TGGT1_254440 – Ribosomal protein RPL12, Toxoplasma gondii

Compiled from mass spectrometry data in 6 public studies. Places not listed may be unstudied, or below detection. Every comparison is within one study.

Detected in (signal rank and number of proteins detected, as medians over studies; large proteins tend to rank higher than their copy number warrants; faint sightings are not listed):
  cultured cells	no. 320 of 2600 (1 study)
  tachyzoites	no. 420 of 4400 (3 studies, 370 to 1200)

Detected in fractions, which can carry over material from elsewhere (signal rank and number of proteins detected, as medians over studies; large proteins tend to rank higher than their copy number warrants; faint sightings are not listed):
  tachyzoites, cytoskeleton	no. 140 of 980 (1 study)

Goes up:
  cultured human cells | Toxoplasma gondii infection vs uninfected | quantified only in infected (n=6)